deoxyCer 24:0

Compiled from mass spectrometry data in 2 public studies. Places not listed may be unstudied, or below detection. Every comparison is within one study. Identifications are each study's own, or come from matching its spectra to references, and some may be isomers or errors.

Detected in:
- epididymal adipose tissue (Mus musculus) — 1 study
- cerebral cortex (Mus musculus) — 1 study
- liver (Mus musculus) — 1 study
- skeletal muscle (Mus musculus) — 1 study